Title: Adenylate kinase 4, mitochondrial (AK4) in Canis lupus

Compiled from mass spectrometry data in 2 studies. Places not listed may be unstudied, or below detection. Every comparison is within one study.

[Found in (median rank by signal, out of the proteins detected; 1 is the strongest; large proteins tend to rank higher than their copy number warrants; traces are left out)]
- endothelial colony-forming cells [#1200 of 7200 (1 study)]
- MDCK cells (Canis lupus familiaris with Influenza A virus) [#520 of 1300 (1 study)]
- SI-6 cells (Canis lupus familiaris with Influenza A virus) [#600 of 1300 (1 study)]